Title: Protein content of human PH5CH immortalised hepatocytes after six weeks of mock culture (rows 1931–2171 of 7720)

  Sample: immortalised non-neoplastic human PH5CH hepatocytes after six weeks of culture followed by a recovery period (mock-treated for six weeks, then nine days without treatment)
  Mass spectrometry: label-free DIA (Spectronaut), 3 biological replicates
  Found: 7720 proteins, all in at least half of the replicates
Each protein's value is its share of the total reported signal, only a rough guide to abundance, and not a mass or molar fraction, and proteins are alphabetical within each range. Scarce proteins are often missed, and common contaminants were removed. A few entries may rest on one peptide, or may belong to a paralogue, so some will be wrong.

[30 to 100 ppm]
  AAMP (Angio-associated migratory cell protein) [Q13685]
  ABRAXAS2 (BRISC complex subunit Abraxas 2) [Q15018]
  ACOT13 (Acyl-coenzyme A thioesterase 13) [Q9NPJ3]
  ADAM10 (Disintegrin and metalloproteinase domain-containing protein 10) [O14672]
  ADPRS (ADP-ribosylhydrolase ARH3) [Q9NX46]
  AFAP1 (Actin filament-associated protein 1) [Q8N556]
  AFDN (Afadin) [P55196]
  AGK (Acylglycerol kinase, mitochondrial) [Q53H12]
  AGPS (Alkyldihydroxyacetonephosphate synthase, peroxisomal) [O00116]
  AK6 (Adenylate kinase isoenzyme 6) [Q9Y3D8]
  ALDH3A2 (Aldehyde dehydrogenase family 3 member A2) [P51648]
  ANXA13 (Annexin A13) [P27216]
  ARG1 (Arginase-1) [P05089]
  ARGLU1 (Arginine and glutamate-rich protein 1) [Q9NWB6]
  ARL8B (ADP-ribosylation factor-like protein 8B) [Q9NVJ2]
  ATP6AP1 (V-type proton ATPase subunit S1) [Q15904]
  BIN1 (Myc box-dependent-interacting protein 1) [O00499]
  BMS1 (Ribosome biogenesis protein BMS1 homolog) [Q14692]
  C11orf68 (UPF0696 protein C11orf68) [Q9H3H3]
  C4A (Complement C4-A) [P0C0L4]
  C9orf50 (Uncharacterized protein C9orf50) [Q5SZB4]
  CADPS2 (Calcium-dependent secretion activator 2) [Q86UW7]
  CASP3 (Caspase-3) [P42574]
  CDC42EP1 (Cdc42 effector protein 1) [Q00587]
  CDH2 (Cadherin-2) [P19022]
  CDK11B (Cyclin-dependent kinase 11B) [P21127]
  CEP170 (Centrosomal protein of 170 kDa) [Q5SW79]
  CFDP1 (Craniofacial development protein 1) [Q9UEE9]
  CIRBP (Cold-inducible RNA-binding protein) [Q14011]
  CMTR1 (Cap-specific mRNA (nucleoside-2'-O-)-methyltransferase 1) [Q8N1G2]
  COL4A2 (Collagen alpha-2(IV) chain) [P08572]
  COPE (Coatomer subunit epsilon) [O14579]
  COPS8 (COP9 signalosome complex subunit 8) [Q99627]
  COX6B1 (Cytochrome c oxidase subunit 6B1) [P14854]
  COX6C (Cytochrome c oxidase subunit 6C) [P09669]
  CPOX (Oxygen-dependent coproporphyrinogen-III oxidase, mitochondrial) [P36551]
  CREBBP (CREB-binding protein) [Q92793]
  CSTF1 (Cleavage stimulation factor subunit 1) [Q05048]
  CSTF3 (Cleavage stimulation factor subunit 3) [Q12996]
  CTBP1 (C-terminal-binding protein 1) [Q13363]
  CTR9 (RNA polymerase-associated protein CTR9 homolog) [Q6PD62]
  CUL2 (Cullin-2) [Q13617]
  CUL3 (Cullin-3) [Q13618]
  CWF19L1 (CWF19-like protein 1) [Q69YN2]
  DCK (Deoxycytidine kinase) [P27707]
  DCPS (m7GpppX diphosphatase) [Q96C86]
  DDT (D-dopachrome decarboxylase) [P30046]
  DDX54 (ATP-dependent RNA helicase DDX54) [Q8TDD1]
  DDX56 (Probable ATP-dependent RNA helicase DDX56) [Q9NY93]
  DIDO1 (Death-inducer obliterator 1) [Q9BTC0]
  DNTTIP2 (Deoxynucleotidyltransferase terminal-interacting protein 2) [Q5QJE6]
  DVL3 (Segment polarity protein dishevelled homolog DVL-3) [Q92997]
  EBP (3-beta-hydroxysteroid-Delta(8),Delta(7)-isomerase) [Q15125]
  EIF1AD (Probable RNA-binding protein EIF1AD) [Q8N9N8]
  ELP1 (Elongator complex protein 1) [O95163]
  EMC6 (ER membrane protein complex subunit 6) [Q9BV81]
  EPDR1 (Mammalian ependymin-related protein 1) [Q9UM22]
  ERAL1 (GTPase Era, mitochondrial) [O75616]
  ERCC6L (DNA excision repair protein ERCC-6-like) [Q2NKX8]
  ESYT2 (Extended synaptotagmin-2) [A0FGR8]
  EVA1A (Protein eva-1 homolog A) [Q9H8M9]
  EXOC4 (Exocyst complex component 4) [Q96A65]
  EXOSC5 (Exosome complex component RRP46) [Q9NQT4]
  FAH (Fumarylacetoacetase) [P16930]
  FBXL18 (F-box/LRR-repeat protein 18) [Q96ME1]
  FDXR (NADPH:adrenodoxin oxidoreductase, mitochondrial) [P22570]
  FHL3 (Four and a half LIM domains protein 3) [Q13643]
  GAP43 (Neuromodulin) [P17677]
  GAPVD1 (GTPase-activating protein and VPS9 domain-containing protein 1) [Q14C86]
  GATAD2A (Transcriptional repressor p66-alpha) [Q86YP4]
  GBF1 (Golgi-specific brefeldin A-resistance guanine nucleotide exchange factor 1) [Q92538]
  GDI1 (Rab GDP dissociation inhibitor alpha) [P31150]
  GEMIN4 (Gem-associated protein 4) [P57678]
  GNG12 (Guanine nucleotide-binding protein G(I)/G(S)/G(O) subunit gamma-12) [Q9UBI6]
  GSDME (Gasdermin-E) [O60443]
  GSTM3 (Glutathione S-transferase Mu 3) [P21266]
  GTF2F1 (General transcription factor IIF subunit 1) [P35269]
  HIGD1A (HIG1 domain family member 1A, mitochondrial) [Q9Y241]
  HSPA14 (Heat shock 70 kDa protein 14) [Q0VDF9]
  IFI35 (Interferon-induced 35 kDa protein) [P80217]
  IGFBP4 (Insulin-like growth factor-binding protein 4) [P22692]
  IL16 (Pro-interleukin-16) [Q14005]
  IST1 (IST1 homolog) [P53990]
  ITGA3 (Integrin alpha-3) [P26006]
  ITGAE (Integrin alpha-E) [P38570]
  KIF4A (Chromosome-associated kinesin KIF4A) [O95239]
  KPNA1 (Importin subunit alpha-5) [P52294]
  KRR1 (KRR1 small subunit processome component homolog) [Q13601]
  LEMD2 (LEM domain-containing protein 2) [Q8NC56]
  LIG3 (DNA ligase 3) [P49916]
  LNPK (Endoplasmic reticulum junction formation protein lunapark) [Q9C0E8]
  LRRFIP1 (Leucine-rich repeat flightless-interacting protein 1) [Q32MZ4]
  LSM2 (U6 snRNA-associated Sm-like protein LSm2) [Q9Y333]
  LSS (Lanosterol synthase) [P48449]
  LUC7L3 (Luc7-like protein 3) [O95232]
  LUZP1 (Leucine zipper protein 1) [Q86V48]
  MAD1L1 (Mitotic spindle assembly checkpoint protein MAD1) [Q9Y6D9]
  MAPKAPK2 (MAP kinase-activated protein kinase 2) [P49137]
  ME2 (NAD-dependent malic enzyme, mitochondrial) [P23368]
  MEF2B (Myocyte-specific enhancer factor 2B) [Q02080]
  MESD (LRP chaperone MESD) [Q14696]
  METTL2B (tRNA N(3)-cytidine methyltransferase METTL2B) [Q6P1Q9]
  MIEN1 (Migration and invasion enhancer 1) [Q9BRT3]
  MINDY3 (Ubiquitin carboxyl-terminal hydrolase MINDY-3) [Q9H8M7]
  MRFAP1 (MORF4 family-associated protein 1) [Q9Y605]
  MRPL19 (Large ribosomal subunit protein bL19m) [P49406]
  MRPL46 (Large ribosomal subunit protein mL46) [Q9H2W6]
  MRPL47 (Large ribosomal subunit protein uL29m) [Q9HD33]
  MRPL50 (Large ribosomal subunit protein mL50) [Q8N5N7]
  MRPL58 (Large ribosomal subunit protein mL62) [Q14197]
  MRPS31 (Small ribosomal subunit protein mS31) [Q92665]
  MRPS6 (Small ribosomal subunit protein bS6m) [P82932]
  NAA10 (N-alpha-acetyltransferase 10) [P41227]
  NACC1 (Nucleus accumbens-associated protein 1) [Q96RE7]
  NAPG (Gamma-soluble NSF attachment protein) [Q99747]
  NCBP3 (Nuclear cap-binding protein subunit 3) [Q53F19]
  NDUFAF2 (NADH dehydrogenase [ubiquinone] 1 alpha subcomplex assembly factor 2) [Q8N183]
  NDUFB3 (NADH dehydrogenase [ubiquinone] 1 beta subcomplex subunit 3) [O43676]
  NELFE (Negative elongation factor E) [P18615]
  NFATC2IP (NFATC2-interacting protein) [Q8NCF5]
  NFU1 (NFU1 iron-sulfur cluster scaffold homolog, mitochondrial) [Q9UMS0]
  NFYC (Nuclear transcription factor Y subunit gamma) [Q13952]
  NHS (Actin remodeling regulator NHS) [Q6T4R5]
  NLE1 (Notchless protein homolog 1) [Q9NVX2]
  NME3 (Nucleoside diphosphate kinase 3) [Q13232]
  NR2C2AP (Nuclear receptor 2C2-associated protein) [Q86WQ0]
  NTMT1 (N-terminal Xaa-Pro-Lys N-methyltransferase 1) [Q9BV86]
  NUP205 (Nuclear pore complex protein Nup205) [Q92621]
  NUP58 (Nucleoporin p58/p45) [Q9BVL2]
  P3H1 (Prolyl 3-hydroxylase 1) [Q32P28]
  P4HA1 (Prolyl 4-hydroxylase subunit alpha-1) [P13674]
  PARD3 (Partitioning defective 3 homolog) [Q8TEW0]
  PARD6B (Partitioning defective 6 homolog beta) [Q9BYG5]
  PBK (Lymphokine-activated killer T-cell-originated protein kinase) [Q96KB5]
  PCMT1 (Protein-L-isoaspartate(D-aspartate) O-methyltransferase) [P22061]
  PCYT1A (Choline-phosphate cytidylyltransferase A) [P49585]
  PDCD2L (Programmed cell death protein 2-like) [Q9BRP1]
  PEX14 (Peroxisomal membrane protein PEX14) [O75381]
  PFKL (ATP-dependent 6-phosphofructokinase, liver type) [P17858]
  PFKP (ATP-dependent 6-phosphofructokinase, platelet type) [Q01813]
  PGK2 (Phosphoglycerate kinase 2) [P07205]
  PHLDA2 (Pleckstrin homology-like domain family A member 2) [Q53GA4]
  PIR (Pirin) [O00625]
  PITRM1 (Presequence protease, mitochondrial) [Q5JRX3]
  PLCG1 (1-phosphatidylinositol 4,5-bisphosphate phosphodiesterase gamma-1) [P19174]
  PLS1 (Plastin-1) [Q14651]
  PMPCA (Mitochondrial-processing peptidase subunit alpha) [Q10713]
  PMVK (Phosphomevalonate kinase) [Q15126]
  PNP (Purine nucleoside phosphorylase) [P00491]
  POLD3 (DNA polymerase delta subunit 3) [Q15054]
  POLR1D (DNA-directed RNA polymerases I and III subunit RPAC2) [P0DPB6]
  POLR2A (DNA-directed RNA polymerase II subunit RPB1) [P24928]
  POLR2C (DNA-directed RNA polymerase II subunit RPB3) [P19387]
  POLR2D (DNA-directed RNA polymerase II subunit RPB4) [O15514]
  POLR2F (DNA-directed RNA polymerases I, II, and III subunit RPABC2) [P61218]
  PON2 (Serum paraoxonase/arylesterase 2) [Q15165]
  PPAN (Suppressor of SWI4 1 homolog) [Q9NQ55]
  PPIL3 (Peptidyl-prolyl cis-trans isomerase-like 3) [Q9H2H8]
  PPP2R2A (Serine/threonine-protein phosphatase 2A 55 kDa regulatory subunit B alpha isoform) [P63151]
  PRPF38B (Pre-mRNA-splicing factor 38B) [Q5VTL8]
  PRPF4 (U4/U6 small nuclear ribonucleoprotein Prp4) [O43172]
  PTGFRN (Prostaglandin F2 receptor negative regulator) [Q9P2B2]
  PUM3 (Pumilio homolog 3) [Q15397]
  PYCR1 (Pyrroline-5-carboxylate reductase 1, mitochondrial) [P32322]
  QDPR (Dihydropteridine reductase) [P09417]
  QKI (KH domain-containing RNA-binding protein QKI) [Q96PU8]
  RAB13 (Ras-related protein Rab-13) [P51153]
  RAB27A (Ras-related protein Rab-27A) [P51159]
  RAB3B (Ras-related protein Rab-3B) [P20337]
  RAB3GAP1 (Rab3 GTPase-activating protein catalytic subunit) [Q15042]
  RAD18 (E3 ubiquitin-protein ligase RAD18) [Q9NS91]
  RAD23A (UV excision repair protein RAD23 homolog A) [P54725]
  RANBP3 (Ran-binding protein 3) [Q9H6Z4]
  RAVER1 (Ribonucleoprotein PTB-binding 1) [Q8IY67]
  RBBP5 (Retinoblastoma-binding protein 5) [Q15291]
  RBFOX2 (RNA binding protein fox-1 homolog 2) [O43251]
  RBM25 (RNA-binding protein 25) [P49756]
  RBM28 (RNA-binding protein 28) [Q9NW13]
  RIF1 (Telomere-associated protein RIF1) [Q5UIP0]
  RNF20 (E3 ubiquitin-protein ligase BRE1A) [Q5VTR2]
  RNF40 (E3 ubiquitin-protein ligase BRE1B) [O75150]
  RPA2 (Replication protein A 32 kDa subunit) [P15927]
  RPE (Ribulose-phosphate 3-epimerase) [Q96AT9]
  S100A13 (Protein S100-A13) [Q99584]
  SACM1L (Phosphatidylinositol-3-phosphatase SAC1) [Q9NTJ5]
  SAE1 (SUMO-activating enzyme subunit 1) [Q9UBE0]
  SAP30BP (SAP30-binding protein) [Q9UHR5]
  SCAMP3 (Secretory carrier-associated membrane protein 3) [O14828]
  SCYL1 (N-terminal kinase-like protein) [Q96KG9]
  SDF4 (45 kDa calcium-binding protein) [Q9BRK5]
  SEC23IP (SEC23-interacting protein) [Q9Y6Y8]
  SEC24A (Protein transport protein Sec24A) [O95486]
  SEC61G (Protein transport protein Sec61 subunit gamma) [P60059]
  SEC62 (Translocation protein SEC62) [Q99442]
  SLC25A1 (Tricarboxylate transport protein, mitochondrial) [P53007]
  SLC39A14 (Metal cation symporter ZIP14) [Q15043]
  SMARCA1 (SWI/SNF-related matrix-associated actin-dependent regulator of chromatin subfamily A member 1) [P28370]
  SMARCB1 (SWI/SNF-related matrix-associated actin-dependent regulator of chromatin subfamily B member 1) [Q12824]
  SMARCC1 (SWI/SNF complex subunit SMARCC1) [Q92922]
  SMYD3 (Histone-lysine N-methyltransferase SMYD3) [Q9H7B4]
  SNTB2 (Beta-2-syntrophin) [Q13425]
  SNX6 (Sorting nexin-6) [Q9UNH7]
  SPCS3 (Signal peptidase complex subunit 3) [P61009]
  SPTLC1 (Serine palmitoyltransferase 1) [O15269]
  SRSF5 (Serine/arginine-rich splicing factor 5) [Q13243]
  STAT3 (Signal transducer and activator of transcription 3) [P40763]
  STK3 (Serine/threonine-protein kinase 3) [Q13188]
  TAGLN3 (Transgelin-3) [Q9UI15]
  TBCD (Tubulin-specific chaperone D) [Q9BTW9]
  TELO2 (Telomere length regulation protein TEL2 homolog) [Q9Y4R8]
  THY1 (Thy-1 membrane glycoprotein) [P04216]
  THYN1 (Thymocyte nuclear protein 1) [Q9P016]
  TLE1 (Transducin-like enhancer protein 1) [Q04724]
  TMEM230 (Transmembrane protein 230) [Q96A57]
  TOR1AIP2 (Torsin-1A-interacting protein 2) [Q8NFQ8]
  TRAPPC5 (Trafficking protein particle complex subunit 5) [Q8IUR0]
  TRMT1 (tRNA (guanine(26)-N(2))-dimethyltransferase) [Q9NXH9]
  TSR1 (Pre-rRNA-processing protein TSR1 homolog) [Q2NL82]
  TUBGCP2 (Gamma-tubulin complex component 2) [Q9BSJ2]
  TWF2 (Twinfilin-2) [Q6IBS0]
  UBE2E3 (Ubiquitin-conjugating enzyme E2 E3) [Q969T4]
  UBE2K (Ubiquitin-conjugating enzyme E2 K) [P61086]
  UBE2R2 (Ubiquitin-conjugating enzyme E2 R2) [Q712K3]
  UBE2Z (Ubiquitin-conjugating enzyme E2 Z) [Q9H832]
  UBL4A (Ubiquitin-like protein 4A) [P11441]
  UBXN1 (UBX domain-containing protein 1) [Q04323]
  USP11 (Ubiquitin carboxyl-terminal hydrolase 11) [P51784]
  VASP (Vasodilator-stimulated phosphoprotein) [P50552]
  VBP1 (Prefoldin subunit 3) [P61758]
  WASF2 (Actin-binding protein WASF2) [Q9Y6W5]
  WASH3P/WASH2P (Putative WAS protein family homolog 3) [C4AMC7]
  WASL (Actin nucleation-promoting factor WASL) [O00401]
  WBP11 (WW domain-binding protein 11) [Q9Y2W2]
  WDR33 (pre-mRNA 3' end processing protein WDR33) [Q9C0J8]
  WNK1 (Serine/threonine-protein kinase WNK1) [Q9H4A3]
  WRNIP1 (ATPase WRNIP1) [Q96S55]
  XPO7 (Exportin-7) [Q9UIA9]
  YARS2 (Tyrosine--tRNA ligase, mitochondrial) [Q9Y2Z4]
  YRDC (Threonylcarbamoyl-AMP synthase) [Q86U90]
  ZC3H14 (Zinc finger CCCH domain-containing protein 14) [Q6PJT7]
  ZPR1 (Zinc finger protein ZPR1) [O75312]